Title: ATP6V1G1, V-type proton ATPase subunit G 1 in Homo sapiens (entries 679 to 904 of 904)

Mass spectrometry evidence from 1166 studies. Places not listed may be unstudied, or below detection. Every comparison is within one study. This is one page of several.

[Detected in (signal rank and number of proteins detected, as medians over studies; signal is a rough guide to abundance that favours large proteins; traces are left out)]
* HFFF2 cells (Homo sapiens with Human betaherpesvirus 5); no. 4700 of 6800 (1 study)
* KBM-7 cells; no. 5000 of 7500 (1 study)
* cancer cell lines; no. 5000 of 7300 (1 study)
* LM2 cells; no. 5100 of 7400 (1 study)
* OCI-Ly1 cells; no. 5500 of 7900 (1 study)
* JJN-3 cells; no. 5800 of 8400 (1 study)

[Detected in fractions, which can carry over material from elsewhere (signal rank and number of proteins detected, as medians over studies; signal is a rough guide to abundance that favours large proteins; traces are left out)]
* NB-EBC1 cells, plasma membrane; no. 39 of 5000 (1 study)
* A549 cells, late endosomes (Homo sapiens with Influenza A virus); no. 120 of 7200 (1 study)
* SK-N-BE(2)-C cells, plasma membrane; no. 100 of 4900 (1 study)
* SH-SY5Y cells, plasma membrane; no. 150 of 4600 (1 study)
* NBL-S cells, plasma membrane; no. 150 of 4800 (1 study)
* SK-N-AS cells, plasma membrane; no. 150 of 4400 (1 study)
* red blood cells, membranes; no. 95 of 1100 (1 study)
* Kelly cells, plasma membrane; no. 190 of 3400 (1 study)
* HEK293T cells, lysosomes; no. 180 of 2700 (1 study)
* IMR-5 cells, plasma membrane; no. 240 of 4500 (1 study)
* NLF cells, plasma membrane; no. 240 of 4300 (1 study)
* K562 cells, mitochondria insoluble fraction; no. 240 of 2700 (1 study)
* A549 cells, early endosomes (Homo sapiens with Influenza A virus); no. 450 of 7400 (1 study)
* NGP cells, plasma membrane; no. 430 of 5500 (1 study)
* neuroblastoma xenograft, plasma membrane; no. 380 of 4300 (1 study)
* seminal plasma, extracellular vesicles; no. 290 of 2200 (1 study)
* endothelial cell-pericyte junctions, cell-cell junctions; no. 160 of 630 (1 study)
* ARPE-19 cells, late endosomes; no. 340 of 2400 (1 study)
* dermal fibroblasts, extracellular matrix; no. 260 of 1400 (1 study)
* monocyte-derived macrophages, culture medium; no. 240 of 930 (1 study)
* engineered vascular tissue, soluble extract; no. 710 of 8100 (1 study)
* foreskin fibroblasts, nucleus; no. 580 of 4500 (1 study)
* MDA-MB-231 cells, membranes; no. 630 of 4300 (1 study)
* engineered vascular tissue, ECM-enriched extract (guanidine); no. 860 of 7800 (1 study)
* ARPE-19 cells, early endosomes; no. 510 of 2600 (1 study)
* ascites, extracellular vesicles; no. 550 of 2900 (1 study)
* blood plasma, depleted of abundant proteins; no. 480 of 2200 (1 study)
* umbilical vein endothelial cells, mitochondria; no. 550 of 2900 (1 study)
* iPSC-derived cardiac fibroblast matrix, decellularized extracellular matrix; no. 780 of 5700 (1 study)
* urine, extracellular vesicles; no. 440 of 1700 (3 studies, 220 to 510)
* HEK293 cells, mitochondria; no. 910 of 7000 (2 studies, 840 to 990)
* MDA-MB-231 cells, cytosol; no. 740 of 4200 (1 study)
* myoblasts, membranes; no. 640 of 3000 (1 study)
* BEAS-2B cells, cytoplasm; no. 760 of 3800 (1 study)
* virions (Human betaherpesvirus 5 with Homo sapiens); no. 650 of 2800 (1 study)
* HCT116 cells, membranes; no. 810 of 3800 (1 study)
* MRC-5 cells, membranes; no. 700 of 2800 (1 study)
* Jurkat cells, extracellular vesicles; no. 930 of 4600 (1 study)
* U2OS cells, mitochondria-enriched membranes; no. 890 of 3900 (1 study)
* NCCIT cells, membranes; no. 860 of 3400 (1 study)
* HEK293T cells, mitochondria; no. 800 of 2800 (1 study)
* iPSC-derived astrocytes, extracellular vesicles (Homo sapiens with JC polyomavirus); no. 920 of 3600 (1 study)
* 16HBE14o- cells, microvesicles; no. 960 of 3800 (1 study)
* fibroblasts, mitochondria-enriched membranes; no. 890 of 3100 (1 study)
* retina, RIPA buffer extract; no. 1100 of 4600 (1 study)
* virions (Zaire ebolavirus with Homo sapiens); no. 970 of 3300 (1 study)
* IMR-90 cells, insoluble fraction; no. 1500 of 7300 (1 study)
* vascular smooth muscle cells, extracellular vesicles; no. 1100 of 3900 (1 study)
* naive pluripotent stem cells, chromatin; no. 1400 of 5600 (1 study)
* HEK293T cells, extracellular vesicles; no. 1200 of 4200 (1 study)
* rhabdomyosarcoma cells, membranes; no. 1300 of 4500 (1 study)
* IMR-90 cells, soluble fraction; no. 1700 of 7100 (1 study)
* foreskin fibroblasts, cytoplasm; no. 1500 of 5900 (1 study)

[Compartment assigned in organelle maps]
* plasma membrane; MRC-5 cells, fibroblasts
* cytosol (UniProt gives apical cell membrane); SGBS adipocytes, SGBS preadipocytes, iPSC-CMs, A549 cells

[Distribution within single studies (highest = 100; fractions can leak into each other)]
* skin cancer cell lines 100, autonomic ganglia cancer cell lines 91, haematopoietic and lymphoid cancer cell lines 89, stomach cancer cell lines 63, down to soft tissue cancer cell lines 40
* hCMEC/D3 cells plasma membrane 100, hCMEC/D3 cells crude membranes 65, HBMEC/ciB cells plasma membrane 41, HBMEC/ciB cells crude membranes 29
* SK-BR-3 cells 100, BT-549 cells 78, MCF7 cells 66, LCC2 cells 63, down to HCC1569 cells 51
* T47D cells 100, HCC1419 cells 100, HCC38 cells 78, SUM149PT cells 74, down to MDA-MB-157 cells 48
* cortical neurons 100, neural progenitor cells 30, induced pluripotent stem cells 21
* Kupffer cells 100, hepatic stellate cells 61, liver sinusoidal endothelial cells 27, hepatocytes 12
* foreskin fibroblasts 100, induced pluripotent stem cells 46, embryoid bodies 34
* Mono-Mac-6 cells 100, MM1 cells 78, PL-21 cells 75, SIG-M5 cells 69, down to RS4;11 cells 23
* SK-MEL-3 cells 100, G-361 cells 56, SK-MEL-1 cells 54, SH-4 cells 52, down to A375 cells 16
* COG-LL-394h cells 100, TALL-104 cells 93, Jurkat cells 82, TMD5 cells 82, down to HAL-01 cells 44
* COR-L24 cells 100, TT cells 72, SU.86.86 cells 35, KYSE-270 cells 19
* HUVEC 100, iPSC-derived endothelial cells 65, induced pluripotent stem cells 38
* Huh7 cells 100, PLC/PRF/5 cells 72, HLE cells 66, HepG2 cells 66, down to HuH-1 cells 33
* SK-MEL-2 cells 100, LPS141 cells 84, K562 cells 72, SK-MEL-147 cells 65, down to MCF7 cells 29
* HPAC cells 100, PANC-1 cells 63, AsPC-1 cells 25, SW1990 cells 25, down to Panc 10.05 cells 17
* Huh7 cells 100, PLC/PRF/5 cells 71, HLE cells 66, HepG2 cells 65, down to HuH-1 cells 33
* pancreatic stellate cells 100, PANC-1 and stellate cell co-culture 44, PANC-1 cells 38
* CaOV3 cells 100, JHOC-5 cells 61, NIH:OVCAR-3 cells 59, SK-OV-3 cells 48, down to OVSAHO cells 20
* fractions of neural stem cells: cytosol 100, whole 92, nucleus 43

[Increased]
* 6 Gy irradiation (48 h) vs untreated, in PBRM1 knockout cells, in human 1BR3-hTERT immortalized fibroblasts: 1.7× (n=2)
* PeS-9 (4 µM, 48 h) vs DMSO vehicle, in human 22Rv1 prostate cancer cells: 1.8× (n=3)
* 22Rv1 prostate cancer cells vs benign RWPE-1 cells, both in MEM, in human 22Rv1 prostate cancer cells vs human RWPE-1 benign prostate epithelial cells: 1.6× (n=3)
* vemurafenib (24 h) vs untreated, in human A375 melanoma cells: 1.7× (n=3)
* RTCB knockout vs non-targeting control, both pre-treated with interferon alpha, in human A549 lung adenocarcinoma cells pre-treated with interferon alpha: 1.8× (n=4)
* term vs second trimester gestation, in extracellular vesicles isolated from human amniotic fluid: 2.1× (n=6)
* 24 h after induction vs uninduced, both DMSO vehicle, in chromatin fraction of human BLaER1 cells: 1.6× (n=3)
* triple-negative breast tumor vs matched adjacent non-tumor tissue, in surgically resected breast tissue from patients with triple-negative breast cancer: 1.6× (n=9)
* hESC-macrophage engraftment vs no macrophages, day 3, in engineered cardiac microtissues from human embryonic stem cell-derived cardiomyocytes and fibroblasts: 2× (n=7)
* hESC-macrophage engraftment vs no macrophages, day 14, in engineered cardiac microtissues from human embryonic stem cell-derived cardiomyocytes and fibroblasts: 2.1× (n=9)
* 1% O2 vs 20% O2 for 7 days, in primary human coronary artery endothelial cells cultured for 7 days: 1.8× (n=5)
* neurons vs neural progenitor cells, in cortical neurons differentiated from human induced pluripotent stem cells vs neural progenitor cells differentiated from human induced pluripotent stem cells: 2.7× (n=6)
* doxycycline-induced EWSR1-ERG knockdown vs untreated, in human EW-3 Ewing sarcoma cells with doxycycline-inducible EWSR1-ERG shRNA: 1.6× (n=3)
* 5 µM FRB44 vs untreated, in patient-derived GNS166 glioma stem cells cultured as adherent neural stem cell cultures: 2.5× (n=4)
* ADAM12S overexpression vs ZsGreen control, in human H1688 small cell lung cancer cells stably expressing ZsGreen: 1.9× (n=3)
* gefitinib-resistant HCC827/GR vs parental HCC827, in human HCC827 lung adenocarcinoma cells: 1.9× (n=3)
* 14 days on 2D polystyrene vs day 0, in CD34-positive hematopoietic stem cells from mobilized peripheral blood of healthy donors, expanded in vitro: 1.7× (n=4)
* 14 days on 3D PDMS scaffolds vs day 0, in CD34-positive hematopoietic stem cells from mobilized peripheral blood of healthy donors, expanded in vitro: 1.9× (n=4)
* PNPLA3-I148M vs wild-type PNPLA3, in human Hep3B hepatoma cells with endogenous PNPLA3 (HiBiT-tagged): 1.4× (n=8)
* PNPLA3-I148M vs wild-type PNPLA3, both treated with oleic acid for 16 h, in human Hep3B hepatoma cells with endogenous PNPLA3 (HiBiT-tagged): 1.3× (n=8)
* day 12 of hepatogenic differentiation vs day 0 undifferentiated, in human induced pluripotent stem cells undergoing hepatogenic differentiation: 1.6× (n=4)
* day 12 of HC3X differentiation vs day 0 undifferentiated, in human induced pluripotent stem cells undergoing hepatogenic differentiation: 2.6× (n=4)
* day 20 of HC3X differentiation vs day 0 undifferentiated, in human induced pluripotent stem cells undergoing hepatogenic differentiation: 3× (n=4)
* elesclomol with CuCl2 vs vehicle (DMSO), in human HT-1080 fibrosarcoma cells: 1.4× (n=3)
* day 7 vs day 0 of differentiation, in human imBMEP-A immortalized bone marrow erythroid progenitor cells: 2.6× (n=8)
* replicative senescent vs proliferative, in NP-40-insoluble fraction of human IMR90 lung fibroblasts: 1.6× (n=4)
* Inflachromene (5 days) vs untreated, in proliferative early-passage human IMR90 lung fibroblasts: 2.4× (n=3)
* hydrogen peroxide (2 h, lysed 24 h later) vs untreated, in proliferative early-passage human IMR90 lung fibroblasts: 1.6× (n=3)
* induced hepatocytes vs iPSCs, both control, in induced hepatocytes differentiated from human iPSCs in culture vs human induced pluripotent stem cells: 1.9× (n=5)
* ATG12 knockout vs wild type, in day-12 induced neurons derived from human H9 embryonic stem cells: 1.4× (n=3)
* day 40 neurons vs undifferentiated iPSCs, in human iPSC-derived NGN2-induced glial-free excitatory neurons (igNeurons) differentiated from iPSCs: 3.7× (n=3)
* day 17 of differentiation vs day 0, in human induced pluripotent stem cells differentiated into keratinocytes in culture: 1.5× (n=5)
* day 10 of neuronal differentiation vs undifferentiated iPSCs, in human KOLF2.1J iPSCs differentiated into neurons in culture: 2.2× (n=5)
* day 14 of neuronal differentiation vs undifferentiated iPSCs, in human KOLF2.1J iPSCs differentiated into neurons in culture: 3.8× (n=5)
* day 21 of neuronal differentiation vs undifferentiated iPSCs, in human KOLF2.1J iPSCs differentiated into neurons in culture: 3.7× (n=5)
* day 28 of neuronal differentiation vs undifferentiated iPSCs, in human KOLF2.1J iPSCs differentiated into neurons in culture: 3.5× (n=5)
* day 4 of differentiation vs day 0 iPSCs, in human Ff-I01 iPSCs differentiated into hepatocyte-like cells in 2D culture: 1.5× (n=2)
* day 7 of differentiation vs day 0 iPSCs, in human Ff-I01 iPSCs differentiated into hepatocyte-like cells in 2D culture: 1.4× (n=3)
* day 9 of differentiation vs day 0 iPSCs, in human Ff-I01 iPSCs differentiated into hepatocyte-like cells in 2D culture: 1.4× (n=3)
* day 11 of differentiation vs day 0 iPSCs, in human Ff-I01 iPSCs differentiated into hepatocyte-like cells in 2D culture: 1.6× (n=3); this study has 3 more such comparisons
* basal-out suspension culture vs Matrigel culture, both in differentiation medium for 6 days, in human jejunal enteroids derived from adult stem cells: 1.5× (n=4)
* apical-out suspension culture vs Matrigel culture, both in differentiation medium for 6 days, in human jejunal enteroids derived from adult stem cells: 2.5× (n=4)
* MYLIP knockdown vs non-targeting control, in lysosomes isolated by Lyso-IP from human K562 CRISPRi cells (total lysosomal extract): 2.1× (n=3)
* severe alcohol-related hepatitis vs healthy liver, in RIPA-soluble protein fraction of human liver tissue: 2.1× (n=11)
* severe alcohol-related hepatitis vs alcohol-related cirrhosis, in RIPA-soluble protein fraction of human liver tissue: 2.5× (n=12)
* LNCaP prostate cancer cells vs benign RWPE-1 cells, both in MEM, in human LNCaP prostate cancer cells vs human RWPE-1 benign prostate epithelial cells: 1.6× (n=3)
* FGF2 (24 h) vs control, in human MCF-7 breast cancer cells: 1.7× (n=3)
* FGF4 (24 h) vs control, in human MCF-7 breast cancer cells: 1.5× (n=3)
* STARD7 shRNA knockdown vs control shRNA, in human MCF7 breast cancer cells: 1.5× (n=3)
* palbociclib (7 days) vs DMSO, in serum-containing medium, in human MDA-MB-231 breast cancer cells: 1.5× (n=2)
* palbociclib (7 days) vs DMSO, serum-free medium for the last 24 h, in human MDA-MB-231 breast cancer cells: 1.4× (n=3)
* palbociclib (7 days) vs DMSO, in serum-free culture medium of human MDA-MB-231 breast cancer cells: 1.4× (n=3)
* radioresistant vs parental (radiosensitive), in human MDA-MB-231 triple-negative breast cancer cells: 1.6× (n=3)
* formalin-fixed paraffin-embedded vs fresh frozen preservation, in WHO grade I meningioma tumour tissue from patients: 2.9× (n=8)
* JPH203 plus MK-2206 vs JPH203 alone, in human MIA PaCa-2 pancreatic cancer cells: 1.3× (n=3)
* IGF1 supplementation vs none, day 10 of differentiation, in primary human myotubes differentiated in culture from skeletal muscle myoblasts in serum-free medium: 1.6× (n=4)
* day 59 duct-like organoids vs day 13 pancreatic progenitors, in pancreatic cells differentiated in vitro from human embryonic stem cell line HUES8: 1.3× (n=3)
* 5 uM brequinar (7 days) vs DMSO, in human PaTu-8902 pancreatic cancer cells: 1.5× (n=3)
* palbociclib alone (enlarged) vs palbociclib plus Torin1 for 6 days, in human RPE1 cells arrested in G1 with palbociclib: 1.3× (n=3)
* differentiated vs undifferentiated, wild type, in human SH-SY5Y neuroblastoma cells: 2.5× (n=3)
* differentiation for 10 days vs undifferentiated, wild type, in human SH-SY5Y neuroblastoma cells: 1.6× (n=3)
* PMA-differentiated M0 macrophages vs undifferentiated THP-1 monocytes, in PMA-differentiated human THP-1 macrophages vs human THP-1 cells: 2.3× (n=3)
* 2% DMSO vs N2B27 medium without DMSO, in human naive pluripotent stem cells differentiated in 2D culture toward trophectoderm: 1.7×
* squamous cell carcinoma vs basal cell carcinoma, in tumour interstitial fluid from human skin tumour biopsies: 1.6× (n=7)
* H2O2 (20 min) vs untreated, in chromatin fraction of human U2OS cells: 2× (n=4)
* H2O2 (60 min) vs untreated, in chromatin fraction of human U2OS cells: 1.7× (n=4)
* reconditioning with whole blood vs decellularized, in tissue-engineered human veins: 2× (n=15)
* aging vs control, in human WI-38 fibroblast cells: 1.6×

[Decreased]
* EBV infection (4 days) vs uninfected, in primary B cells isolated from human peripheral blood and cultured: 1.4× (n=3)
* EBV infection (7 days) vs uninfected, in primary B cells isolated from human peripheral blood and cultured: 1.4× (n=3)
* EBV infection (14 days) vs uninfected, in primary B cells isolated from human peripheral blood and cultured: 1.3× (n=3)
* BT-549 triple-negative breast cancer cells vs non-tumorigenic MCF-10A cells, in human BT-549 breast cancer cells vs human MCF-10A breast epithelial cells: 1.5× (n=9)
* conversion into adipocyte-like cells vs non-converted fibroblasts, in normal human dermal fibroblasts cultured in vitro: 4.2× (n=6)
* 30 days of differentiation vs undifferentiated stem cells, in human neocortex-derived neuroepithelial stem cell cultures: 2.4× (n=3)
* 60 days of differentiation vs undifferentiated stem cells, in human neocortex-derived neuroepithelial stem cell cultures: 3.1× (n=3)
* 90 days of differentiation vs undifferentiated stem cells, in human neocortex-derived neuroepithelial stem cell cultures: 2.5× (n=3)
* 120 days of differentiation vs undifferentiated stem cells, in human neocortex-derived neuroepithelial stem cell cultures: 1.5× (n=2)
* embryoid bodies vs iPSCs, in embryoid bodies differentiated from human hi12 iPSCs vs human hi12 induced pluripotent stem cells: 1.3× (n=3)
* neoplastic parenchyma vs histologically healthy acinar parenchyma, in microdissected parenchymal regions of pancreas from pancreatic ductal adenocarcinoma patients: 1.6× (n=9)
* LYSET knockout vs wild type, in lysosomes purified from human HEK293T cells: 2.2× (n=3)
* HNF4A DNA-binding domain deletion vs wild type, at day 9, in hepatic progenitor cells (day 9 of differentiation) derived from human embryonic stem cells: 1.5× (n=4)
* HNF4A SUMO consensus motif mutant (K365R, D367A) vs wild type, at day 9, in hepatic progenitor cells (day 9 of differentiation) derived from human embryonic stem cells: 2× (n=4)
* iPSC 201B7 vs parental dermal fibroblasts, in human induced pluripotent stem cells 201B7 vs human dermal fibroblasts HDF1388 in culture: 3.1× (n=3)
* passage 0 vs day 17 of differentiation, in human induced pluripotent stem cells differentiated into keratinocytes in culture: 1.8× (n=5)
* chronic BRAF-inhibitor resistant vs parental, both DMSO-treated, in human K029A melanoma cells: 3× (n=3)
* ATP6V1E1 knockdown vs non-targeting control, in lysosomes isolated by Lyso-IP from human K562 CRISPRi cells (total lysosomal extract): 12× (n=3)
* polyomavirus BK nephropathy vs stable graft function control, in formalin-fixed paraffin-embedded kidney transplant biopsies from patients: 2.3× (n=5, technical repeats)
* differentiation day 3 (72 h) vs proliferating myoblasts (day -1), in immortalized human KM155C25 skeletal muscle satellite cells: 1.6× (n=3)
* differentiation day 4 (96 h) vs proliferating myoblasts (day -1), in immortalized human KM155C25 skeletal muscle satellite cells: 2× (n=3)
* co-culture with neural progenitor cells vs spheroids alone, in human MCF-7 breast cancer cells FACS-sorted from 3D spheroids: 1.5× (n=4)
* long-term estrogen-deprived (LTED) vs parental, both serum-starved and unstimulated, in human MCF7 breast cancer cells: 1.6× (n=3)
* MDA-MB-231 triple-negative breast cancer cells vs non-tumorigenic MCF-10A cells, in human MDA-MB-231 breast cancer cells vs human MCF-10A breast epithelial cells: 1.6× (n=9)
* day 120 vs day 40 in hSYN1::dTomato+ neurons, in hSYN1::dTomato-positive cells FACS-sorted from telencephalic organoids grown from human H9 dual reporter stem cells: 1.7× (n=3)
* day 3 vs day 0 of neuronal induction, 3D culture, in human ReNcell neural stem cells differentiated into neurons: 1.7× (n=2)
* day 8 vs day 0 of neuronal induction, 3D culture, in human ReNcell neural stem cells differentiated into neurons: 2× (n=2)
* day 18 vs day 0 of neuronal induction, 3D culture, in human ReNcell neural stem cells differentiated into neurons: 2.4× (n=2)
* KSFM vs MEM culture medium in RWPE-1 cells, in human RWPE-1 benign prostate epithelial cells: 1.5× (n=3)
* 2 days after wounding vs 1 day after wounding, in full-thickness skin biopsies from leg wounds of healthy older adults: 1.9× (n=14)
* 7 days after wounding vs 1 day after wounding, in full-thickness skin biopsies from leg wounds of healthy older adults: 1.5× (n=14)
* c-Myc transformation vs hTERT/SV40 immortalized cells, in human TIG-3 diploid fibroblasts and derived cell lines: 1.5× (n=4)

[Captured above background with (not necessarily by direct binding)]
* Sid bait pull-down vs resin without bait, untreated cells, in Sid-bait resin pull-downs from human cultured cells: 310× (n=3)
* Sid bait pull-down vs resin without bait, monensin-treated cells, in Sid-bait resin pull-downs from human cultured cells: 410× (n=3)
* CD47 pull-down vs control vector, in anti-HA pull-downs from human glioblastoma cells: quantified only in CD47 full length (n=3)
* HA lysosome IP vs FLAG control IP, both DMSO-treated, in lysosome immunoprecipitates (LysoIP, HA-tagged) from patient-derived glioblastoma stem-like cells vs FLAG-tag control immunoprecipitates from patient-derived glioblastoma stem-like cells: 5.6× (n=4)
* HA lysosome IP vs FLAG control IP, both mepazine-treated, in lysosome immunoprecipitates (LysoIP, HA-tagged) from patient-derived glioblastoma stem-like cells vs FLAG-tag control immunoprecipitates from patient-derived glioblastoma stem-like cells: 6.8× (n=4)
* FLAG-ACAD11 pull-down vs empty vector control pull-down, in anti-FLAG pull-downs from human HEK293 cells: 2.2× (n=5)
* wild-type HA-N-MYC pull-down vs control pull-down, in anti-HA pull-downs from human HEK293 cells: 2.4× (n=2)
* DOR-APEX2 pull-down vs cytoplasmic GFP-APEX2 pull-down, both with non-targeting siRNA, in streptavidin pull-downs of APEX2-biotinylated proteins from human HEK293 Flp-In cells: 2× (n=3)
* TMEM192-3xHA vs TMEM192-2xFLAG IP, in parental cells, in lysosome immunoprecipitations from human 293T cells expressing tagged TMEM192: quantified only in PAR HA LysoIP (n=4)
* lysosomal APEX2 (LAMP1) vs cytosolic APEX2 (NES), in streptavidin pull-downs of APEX2-biotinylated proteins from human HEK293T cells: 3.6× (n=3)
* late endosome/lysosome APEX2 (LAMTOR1) vs cytosolic APEX2 (NES), in streptavidin pull-downs of APEX2-biotinylated proteins from human HEK293T cells: 2.1× (n=3)
* HA-FBXO31(ΔF-box, D334N) pull-down vs no-bait control, untreated cells, in anti-HA pull-downs from FBXO31-knockout human HEK293T cells expressing HA-FBXO31(ΔF-box, D334N) vs FBXO31-knockout human HEK293T cells without HA-tagged bait, anti-HA pull-downs: quantified only in D334N IP (n=3)
* galectin-9 IP vs isotype IgG IP, in anti-galectin-9 immunoprecipitates from human monocyte-derived dendritic cells vs anti-IgG isotype control immunoprecipitates from human monocyte-derived dendritic cells: 6.1× (n=3)
* 673A-MA probe pull-down vs DMSO no-probe control, in streptavidin pull-downs from human cells with doxycycline-induced NRAS Q61R expression after 14 days of senescence induction: 5.9× (n=4)
* 3D spheres enriched for cancer stem cells vs adherent 2D culture, in primary high-grade serous ovarian cancer cells derived from patient ascites and cultured ex vivo: 1.9× (n=10)
* 3xFLAG-NCOA7-AS pull-down vs control pull-down, in anti-FLAG pull-downs from human U87-MG glioblastoma cells stably expressing NCOA7-AS constructs: 20× (n=3)

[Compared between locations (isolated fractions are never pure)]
* late vs early endosomes, infected without amphotericin B, in Homo sapiens A549 cells: 5× higher (n=3)
* density fraction 7 (mitochondria-enriched EVs) vs fraction 4 (endo-lysosomal-enriched EVs), in extracellular vesicles isolated by density gradient from postmortem brain tissue of individuals with Alzheimer's disease: 1.8× lower (n=8)
* immune-enriched vs tumor-enriched cellular neighborhood, in archival FFPE triple-negative breast cancer tissue, laser-microdissected cellular neighborhoods: 3.8× higher (n=4)
* nucleus vs cytosol, resting cells, in Homo sapiens CD4+ T cells: 5.9× lower (n=3)
* membrane/organelle fraction vs cytosol, resting cells, in Homo sapiens CD4+ T cells: 2.6× lower (n=3)
* nucleus vs cytoplasm in mock-infected cells, in Homo sapiens cultured cells: 2.6× higher (n=4)
* embryonic stem cells vs foreskin fibroblasts, in Homo sapiens: 1.5× lower (n=3)
* fibroblasts vs iPSCs, in Homo sapiens: 2.2× higher (n=3)
* foreskin fibroblasts vs H9 embryonic stem cells, in Homo sapiens: 1.4× higher (n=3)
* foreskin fibroblasts vs HS980 embryonic stem cells, in Homo sapiens: 1.3× higher (n=3)
* nuclear vs cytoplasmic fraction, mock-infected, in Homo sapiens foreskin fibroblasts: 4.1× higher (n=3)
* HBMEC/ciB vs hCMEC/D3 plasma membrane, in Homo sapiens plasma membrane: 2.4× lower (n=3)
* immortalized HCMEC/D3 cells vs primary HBMVEC, in Homo sapiens: 1.6× lower (n=3)
* hepatic stellate cells vs hepatocytes, in Homo sapiens: 5.4× higher (n=3)
* HUVECs vs iPSCs, in Homo sapiens: 2.6× higher (n=3)
* neurites vs somata, wild-type ZNF804A, in Homo sapiens iPSC-derived cortical neurons: 2.4× higher (n=5)
* KURAMOCHI vs OVSAHO cells, in Homo sapiens: 1.7× higher (n=6)
* KURAMOCHI vs NIHOVCAR3 cells, in Homo sapiens: 1.6× lower (n=6)
* KURAMOCHI vs CAOV3 cells, in Homo sapiens: 2.8× lower (n=6)
* liver sinusoidal endothelial cells vs hepatocytes, in Homo sapiens: 2.1× higher (n=3)
* MoVes vs small EVs, in extracellular vesicles from human MDA-MB-231 breast cancer cells: 1.8× lower (n=3)
* nucleus vs whole cell input, in human neural stem cells: 1.8× lower (n=4)
* nucleus vs cytosol, in human neural stem cells: 2× lower (n=4)
* hSYN1::dTomato+ neurons vs SOX2::EGFP+ progenitors at day 120, in Homo sapiens: 1.3× lower (n=3)
* islets vs exocrine tissue, non-pregnant, in Homo sapiens: 2.5× higher (n=6)
* PC3 vs 22RV1 cells, both vehicle controls in full medium, in Homo sapiens: 3× lower (n=2)
* SCC-25 cells vs HSC-6 cells, in Homo sapiens: 2.5× higher (n=3)
* subacromial bursa vs supraspinatus tendon, in Homo sapiens: 1.6× lower (n=7)

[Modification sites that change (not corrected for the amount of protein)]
* K21 acetylation (O75348): KANSL2 knockout vs wild type, in human JJN3 multiple myeloma cells: 1.4× higher (n=4)
* S68 phosphorylation (O75348): ZNF217 knockout vs wild type, in human RC-K8 lymphoma cell clones: 3.1× lower (n=4)